**Poldip3 DNA polymerase delta interacting protein 3 in Rattus norvegicus [A0A0G2JXM5]**

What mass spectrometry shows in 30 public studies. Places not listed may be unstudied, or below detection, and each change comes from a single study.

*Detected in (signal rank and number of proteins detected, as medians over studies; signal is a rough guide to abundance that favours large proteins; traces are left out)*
spermatocytes	no. 820 of 4300 (1 study)
Sertoli cells	no. 830 of 4400 (1 study)
INS-1E cells	no. 1300 of 10000 (1 study)
INS-1 cells	no. 1100 of 5000 (1 study)
spermatids	no. 1200 of 4200 (1 study)
astrocytes	no. 1200 of 3700 (1 study)
heart primordium	no. 1700 of 7200 (1 study)
atrial cardiomyocytes	no. 1500 of 4400 (1 study)
cerebellum molecular layer	no. 1800 of 5100 (1 study)
thymus	no. 1600 of 3800 (1 study)
primitive heart tube	no. 2300 of 7100 (1 study)
R28 cells	no. 1900 of 4200 (1 study)
cultured neuronal cells	no. 2300 of 6300 (1 study)
liver	no. 2300 of 5200 (2 studies, 620 to 4000)
bone marrow mesenchymal stromal cells	no. 2800 of 7300 (1 study)
PC12 cells	no. 2000 of 3600 (1 study)
RCS cells	no. 2000 of 3400 (1 study)
lung	no. 3000 of 7600 (2 studies, 2600 to 3500)
neurointermediate lobe of pituitary	no. 3000 of 7400 (2 studies, 2000 to 4100)
spinal cord	no. 3000 of 7100 (1 study)
cardiomyocytes	no. 2800 of 5500 (1 study)
submandibular gland	no. 2600 of 4700 (1 study)
testis	no. 2800 of 5600 (1 study)
NR8383 cells	no. 3000 of 6000 (1 study)
cortical neurons	no. 2800 of 4700 (1 study)
cerebellar white matter	no. 2900 of 4900 (1 study)
kidney tubules	no. 3500 of 5900 (1 study)
hippocampus	no. 4300 of 8500 (2 studies, 3100 to 5400)
glomerulus	no. 3700 of 6200 (1 study)
left atrium	no. 3600 of 5600 (1 study)
heart	no. 4100 of 6500 (2 studies, 4000 to 4100)
right atrium	no. 3900 of 5700 (1 study)
left ventricle	no. 3800 of 5400 (1 study)

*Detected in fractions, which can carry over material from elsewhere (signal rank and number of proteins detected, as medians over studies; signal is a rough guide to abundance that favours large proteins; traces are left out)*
INS-1E cells, nucleus	no. 650 of 9300 (1 study)
INS-1E cells, membranes	no. 770 of 9300 (1 study)
L6 myoblasts, membranes	no. 1500 of 6200 (1 study)

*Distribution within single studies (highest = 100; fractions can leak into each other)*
fractions of INS-1E cells: nucleus 100, membranes 51, whole 28, cytoplasm 2

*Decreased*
3 days of differentiation vs undifferentiated myoblasts [membrane-enriched fraction of rat L6 myoblast cell line differentiated into myotubes]: 1.3x (n=3)

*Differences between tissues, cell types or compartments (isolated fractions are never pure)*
cytoplasm vs total lysate [Rattus norvegicus INS-1E cells]: 15x lower (n=3)
nucleus vs total lysate [Rattus norvegicus INS-1E cells]: 3.4x higher (n=3)
testis vs kidney [Rattus norvegicus]: 2.7x higher (n=4)